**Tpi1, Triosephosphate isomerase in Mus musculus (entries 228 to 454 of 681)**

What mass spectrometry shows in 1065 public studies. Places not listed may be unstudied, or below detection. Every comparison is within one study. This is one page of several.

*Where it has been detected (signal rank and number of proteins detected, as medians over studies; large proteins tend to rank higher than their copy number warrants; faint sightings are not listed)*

- CD4+ T cells: no. 150 of 6100 (9 studies, middle half 26 to 290)
- peritoneal macrophages: no. 160 of 6800 (1 study)
- middle cerebral artery: no. 64 of 1100 (1 study)
- bEnd.3 cells: no. 140 of 5300 (2 studies, 110 to 170)
- ventral tegmental area: no. 110 of 3200 (1 study)
- pulmonary artery smooth muscle cells: no. 94 of 2200 (1 study)
- bone marrow: no. 100 of 2600 (5 studies, 30 to 230)
- gastruloids: no. 140 of 5000 (1 study)
- embryonic heart ventricle: no. 45 of 500 (1 study)
- bone marrow stromal cells: no. 58 of 800 (1 study)
- hematopoietic stem cells: no. 82 of 1500 (3 studies, 54 to 210)
- neuroblastoma tumor: no. 190 of 8200 (2 studies, 120 to 270)
- ear dermis: no. 94 of 2000 (1 study)
- glomerulus: no. 140 of 4200 (5 studies, 52 to 230)
- Neuro-2a cells: no. 150 of 5200 (4 studies, 28 to 340)
- embryonic fibroblasts: no. 150 of 4800 (26 studies, middle half 110 to 190)
- MC3T3 cells: no. 48 of 480 (1 study)
- ileum (Mus musculus with Schistosoma mansoni): no. 72 of 1100 (1 study)
- activated B cells: no. 190 of 7800 (2 studies, 140 to 240)
- Paneth cells: no. 150 of 4600 (1 study)
- peritoneal exudate cells: no. 150 of 4700 (1 study)
- glomeruli: no. 220 of 9700 (1 study)
- hepatocytes: no. 140 of 3600 (6 studies, 35 to 550)
- Paneth cells (Mus musculus with Salmonella enterica): no. 150 of 4600 (1 study)
- pancreatic beta cells: no. 120 of 2700 (2 studies, 83 to 150)
- kidney glomerulus: no. 210 of 8800 (1 study)
- mIMCD-3 cells: no. 160 of 5100 (2 studies, 100 to 230)
- cortical neurons: no. 160 of 4900 (9 studies, middle half 94 to 220)
- blood basophils: no. 150 of 3700 (1 study)
- skin: no. 120 of 2600 (4 studies, 91 to 150)
- aortic root: no. 120 of 2400 (1 study)
- splenic CD4+ T cells: no. 100 of 1700 (1 study)
- induced regulatory T cells: no. 150 of 3800 (1 study)
- kidney medullary cells: no. 160 of 4200 (1 study)
- cardiomyocytes: no. 98 of 1600 (4 studies, 71 to 230)
- mesangial cells: no. 150 of 3500 (1 study)
- seminal vesicle: no. 59 of 560 (1 study)
- colon tuft cells: no. 72 of 830 (1 study)
- spleen T cells: no. 140 of 3300 (1 study)
- somatosensory cortex: no. 40 of 250 (1 study)
- B cells: no. 200 of 6000 (3 studies, 160 to 370)
- tail tendon: no. 120 of 2300 (1 study)
- embryonic stem cells: no. 180 of 4900 (26 studies, middle half 140 to 360)
- cortical cultures (Mus musculus with Human alphaherpesvirus 1): no. 170 of 4100 (1 study)
- marginal zone B cells: no. 180 of 4900 (1 study)
- splenic marginal zone B cells: no. 180 of 4900 (1 study)
- Hoxb8-FL cells: no. 140 of 2600 (1 study)
- naive CD8+ T cells: no. 180 of 4700 (2 studies, 130 to 240)
- paw skin: no. 220 of 6900 (2 studies, 140 to 300)
- calvaria: no. 180 of 4600 (1 study)
- lung tumor-derived cells: no. 120 of 1800 (1 study)
- bone marrow inflammatory monocytes: no. 220 of 6700 (1 study)
- gonadal white adipose tissue: no. 89 of 1000 (1 study)
- lens fiber cells: no. 130 of 2300 (1 study)
- back skin dermis: no. 120 of 1900 (1 study)
- cortical projection neurons: no. 110 of 1400 (1 study)
- primary myoblasts: no. 200 of 5000 (2 studies, 90 to 320)
- colon epithelial cells: no. 200 of 4700 (5 studies, 81 to 340)
- KPK cells: no. 170 of 3700 (1 study)
- splenic red pulp macrophages: no. 230 of 6400 (1 study)
- cornea: no. 92 of 1000 (2 studies, 46 to 140)
- CLU177 cells: no. 190 of 4100 (1 study)
- lung: no. 210 of 5000 (21 studies, middle half 160 to 300)
- small mesenteric artery: no. 98 of 1100 (1 study)
- intestinal dendritic cells: no. 74 of 580 (1 study)
- preosteoclasts: no. 230 of 5600 (1 study)
- muscle satellite cells: no. 160 of 2700 (1 study)
- MH22a cells: no. 250 of 6300 (1 study)
- podocytes: no. 230 of 5500 (2 studies, 190 to 270)
- aortic arch: no. 130 of 1700 (3 studies, 93 to 260)
- cortical GFP-negative cells: no. 210 of 3900 (2 studies, 160 to 260)
- inhibitory forebrain neurons: no. 210 of 3800 (1 study)
- testis: no. 230 of 4800 (10 studies, middle half 150 to 420)
- glomerular endothelial cells: no. 220 of 4000 (1 study)
- forebrain excitatory neurons: no. 240 of 4700 (1 study)
- small intestine epithelium: no. 240 of 4200 (2 studies, 230 to 250)
- MII oocytes: no. 220 of 3800 (4 studies, 190 to 490)
- saliva: no. 190 of 2700 (1 study)
- synovial fluid: no. 160 of 2000 (1 study)
- superior mesenteric artery: no. 180 of 2400 (1 study)
- T cells: no. 270 of 5100 (4 studies, 26 to 390)
- embryo: no. 280 of 5400 (2 studies, 60 to 500)
- carotid artery: no. 66 of 300 (1 study)
- cortical astrocytes: no. 240 of 3900 (2 studies, 51 to 430)
- myeloid-derived suppressor cells: no. 72 of 340 (1 study)
- spinal cord stem cell cultures: no. 280 of 4900 (1 study)
- dorsal root ganglion macrophages: no. 170 of 1900 (1 study)
- cortical cultures: no. 210 of 2700 (2 studies, 170 to 240)
- cerebral microvessels: no. 200 of 2300 (1 study)
- sperm: no. 270 of 4200 (3 studies, 210 to 330)
- bone marrow pro/pre-B cells: no. 270 of 4200 (1 study)
- tendon: no. 230 of 3000 (2 studies, 120 to 330)
- pancreas: no. 220 of 2700 (5 studies, 83 to 440)
- blastocyst: no. 280 of 4200 (5 studies, 140 to 690)
- bronchoalveolar lavage fluid: no. 120 of 690 (4 studies, 44 to 330)
- 1-cell embryo: no. 200 of 2000 (2 studies, 180 to 220)
- 2-cell embryo: no. 200 of 1800 (2 studies, 170 to 220)
- alveolar macrophages: no. 300 of 4000 (1 study)
- trachea: no. 170 of 1300 (1 study)
- cardiac endothelial cells: no. 220 of 2100 (1 study)
- kidney tubules: no. 370 of 6100 (2 studies, 320 to 430)
- 4-cell embryo: no. 200 of 1700 (4 studies, 180 to 260)
- tear fluid: no. 180 of 1300 (2 studies, 170 to 190)
- full-grown oocytes: no. 280 of 3200 (2 studies, 140 to 430)
- 8-cell embryo: no. 220 of 1900 (4 studies, 130 to 250)
- cornea (Mus musculus with Homo sapiens): no. 140 of 830 (1 study)
- morula: no. 250 of 2400 (4 studies, 200 to 290)
- gastric epithelial cells: no. 330 of 4400 (1 study)
- cerebrospinal fluid: no. 150 of 900 (8 studies, middle half 130 to 180)
- efferent mesenteric lymph: no. 96 of 350 (1 study)
- germinal vesicle oocytes: no. 320 of 3800 (2 studies, 200 to 440)
- late 1-cell embryo: no. 380 of 5200 (2 studies, 260 to 500)
- late 2-cell embryo: no. 380 of 5200 (2 studies, 220 to 540)
- alveolar type 2 cells: no. 330 of 3700 (1 study)
- hepatocellular carcinoma tumor: no. 180 of 1100 (1 study)
- colon epithelium (Mus musculus with Citrobacter rodentium): no. 440 of 6300 (1 study)
- liver endothelial cells: no. 360 of 4100 (1 study)
- metaphase II oocytes: no. 230 of 1600 (1 study)
- spermatogonia: no. 440 of 5900 (2 studies, 370 to 520)
- oocytes and preimplantation embryos: no. 300 of 2600 (1 study)
- amniotic fluid: no. 140 of 530 (1 study)
- feces (Mus musculus with microbial community): no. 81 of 170 (1 study)
- reticulocytes: no. 280 of 2000 (1 study)
- blood plasma (Mus musculus with Candida albicans): no. 140 of 450 (1 study)
- hippocampal graft (Homo sapiens with Mus musculus): no. 570 of 7600 (1 study)
- liver sinusoidal endothelial cells: no. 530 of 6500 (1 study)
- lacrimal gland: no. 250 of 1500 (1 study)
- skeletal muscle fibers: no. 250 of 1500 (3 studies, 170 to 310)
- feces (microbial community with Mus musculus): no. 190 of 680 (3 studies, 99 to 450)
- peritoneal fluid: no. 98 of 160 (1 study)
- mini-oocytes: no. 610 of 6000 (1 study)
- ascites: no. 310 of 1500 (2 studies, 300 to 320)
- bone marrow myeloid cells: no. 140 of 300 (1 study)
- GT1-7 cells: no. 500 of 3700 (1 study)
- naive CD4+ T cells: no. 490 of 3500 (4 studies, 140 to 1800)
- skeletal muscle endothelial cells: no. 240 of 810 (1 study)
- urine: no. 210 of 610 (5 studies, 140 to 230)
- KP-1 cells: no. 580 of 3600 (1 study)
- oocytes: no. 440 of 2000 (7 studies, 92 to 730)
- blood plasma: no. 290 of 840 (9 studies, middle half 200 to 350)
- round spermatids: no. 790 of 6100 (2 studies, 650 to 930)
- afferent mesenteric lymph: no. 180 of 330 (1 study)
- heart endothelial cells: no. 300 of 820 (1 study)
- periodontal ligament: no. 230 of 500 (1 study)
- pancreatic ductal adenocarcinoma xenograft (Homo sapiens with Mus musculus): no. 590 of 2800 (1 study)
- blood serum: no. 290 of 680 (4 studies, 210 to 360)
- Pfa1 embryonic fibroblasts: no. 500 of 1900 (1 study)
- lung endothelial cells: no. 350 of 900 (1 study)
- NSC-34 cells: no. 970 of 6300 (1 study)
- intestinal crypts: no. 790 of 3800 (2 studies, 46 to 1500)
- bloodstream-form parasites (Trypanosoma brucei brucei with Mus musculus): no. 1100 of 5300 (1 study)
- liver-recruited macrophages: no. 1000 of 4600 (1 study)
- cecal contents (microbial community with Mus musculus): no. 630 of 1800 (1 study)
- cecal submucosal edema: no. 730 of 2100 (1 study)
- activated CD4+ T cells: no. 1200 of 4600 (2 studies, 930 to 1400)
- type II pneumocytes: no. 730 of 1600 (1 study)
- spermatocytes: no. 1600 of 7000 (1 study)
- mammary xenograft tumor (Homo sapiens with Mus musculus): no. 2600 of 8100 (1 study)

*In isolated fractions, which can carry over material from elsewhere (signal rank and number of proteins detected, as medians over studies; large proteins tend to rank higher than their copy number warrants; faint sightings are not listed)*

- MIN6 cells, culture medium: no. 5 of 1100 (1 study)
- cerebral cortex, cytosol: no. 26 of 8200 (1 study)
- hippocampus, cytosol: no. 27 of 7800 (1 study)
- cancer-associated fibroblasts, culture medium: no. 18 of 3400 (1 study)
- retina outer nuclear layer, outer nuclear layer: no. 19 of 3200 (1 study)
- cytotoxic T cells, culture medium: no. 11 of 1000 (1 study)
- MC38 cells, culture medium: no. 15 of 1800 (1 study)
- retina photoreceptor segments, photoreceptor segments: no. 21 of 3000 (1 study)
- MH-S cells, extracellular vesicles: no. 26 of 4300 (1 study)
- skeletal muscle, soluble fraction: no. 23 of 3100 (1 study)
- hippocampus, soluble fraction: no. 16 of 1500 (1 study)
- cortical neuron soma, soma: no. 35 of 5800 (1 study)
- bone marrow-derived macrophages, culture medium: no. 18 of 1200 (1 study)
- dental epithelium, nucleus: no. 24 of 2000 (1 study)
- Tm1 cells, culture medium: no. 17 of 940 (1 study)
- small intestinal epithelial cells, cytosol: no. 40 of 4900 (1 study)
- skeletal muscle, cytosol: no. 22 of 1500 (1 study)
- cortical neuron neurites, neurites: no. 52 of 4500 (1 study)
- bone marrow c-Kit+ cells, culture medium: no. 26 of 1000 (1 study)
- 9091 pancreatic cancer cells, culture medium: no. 43 of 2700 (1 study)
- cortical neurons, axons: no. 29 of 1100 (1 study)
- bone marrow, cytoplasm: no. 74 of 7300 (1 study)
- mesothelial cells, cytosol: no. 58 of 4200 (1 study)
- cerebellar neurons, axons: no. 31 of 1100 (1 study)
- bone marrow neutrophils, neutrophil extracellular traps (Mus musculus with SFTS virus): no. 63 of 4200 (1 study)
- 8661 pancreatic cancer cells, culture medium: no. 51 of 2600 (1 study)
- embryonic fibroblasts, culture medium: no. 48 of 2300 (2 studies, 32 to 63)
- liver, cytoplasm: no. 84 of 6600 (1 study)
- Melan-a cells, culture medium: no. 31 of 850 (1 study)
- bone marrow neutrophils, neutrophil extracellular traps: no. 73 of 4600 (1 study)
- striatum, synaptosomes: no. 96 of 7800 (1 study)
- brain microvessels, microvascular fragments: no. 100 of 9100 (1 study)
- hepatic stellate cells, cytosol: no. 62 of 3100 (1 study)
- triceps brachii muscle, soluble fraction: no. 30 of 720 (1 study)
- striatum, extracellular vesicles: no. 32 of 790 (1 study)
- embryonic fibroblasts, cytoplasm: no. 51 of 2000 (1 study)
- small intestine, extracellular vesicles: no. 35 of 900 (1 study)
- RAW264.7 cells, culture medium: no. 31 of 680 (1 study)
- pancreatic cancer cells, culture medium: no. 68 of 2800 (1 study)
- gastrocnemius muscle, soluble fraction: no. 86 of 4300 (1 study)
- brain, extracellular vesicles: no. 47 of 1300 (5 studies, 34 to 230)
- iKras PDAC cells, OOPS organic phase: no. 68 of 2600 (1 study)
- hepatocytes, culture medium: no. 49 of 1400 (1 study)
- brain, peptide fraction (molecular weight cut-off filtrate): no. 35 of 630 (1 study)
- cerebral cortex, synaptosomes: no. 110 of 6400 (2 studies, 58 to 170)
- primary myoblasts, cytoplasm: no. 92 of 3800 (1 study)
- cytotoxic T cells, extracellular vesicles: no. 50 of 1100 (2 studies, 47 to 54)
- brain, synaptic vesicles: no. 87 of 3100 (1 study)
- astrocytes, culture medium: no. 91 of 3400 (1 study)
- brain, mitochondria: no. 78 of 2400 (3 studies, 69 to 190)
- brain, synaptoneurosomes: no. 100 of 4300 (1 study)
- C2C12 cells, cytoplasm: no. 140 of 6900 (1 study)
- fibroblasts, culture medium: no. 71 of 1900 (2 studies, 67 to 75)
- synaptosomes: no. 79 of 2300 (2 studies, 59 to 99)
- kidney, nuclear extract: no. 140 of 7200 (1 study)
- brain endothelial cells, culture medium: no. 76 of 2000 (1 study)
- liver, membranes: no. 100 of 3500 (1 study)
- dental epithelium, cytoplasm: no. 48 of 790 (1 study)
- liver, post-nuclear supernatant: no. 110 of 3800 (1 study)
- inferior colliculus, synaptosome-enriched P2 fraction: no. 120 of 4700 (1 study)
- hippocampus, P2 membrane fraction: no. 96 of 2900 (1 study)
- E0771 LM2 cells, plasma membrane: no. 100 of 3300 (1 study)
- MIN6 cells, extracellular vesicles: no. 61 of 1100 (1 study)
- hippocampus, synaptosomes: no. 120 of 3900 (6 studies, 64 to 200)
- spleen macrophages, culture medium: no. 33 of 280 (1 study)
- kidney, ribosomes: no. 36 of 310 (1 study)
- T-cell blasts, exosomes: no. 120 of 3100 (1 study)
- mast cell intracellular traps, secretome: no. 44 of 440 (1 study)
- C2C12 myotubes, culture medium: no. 73 of 1200 (1 study)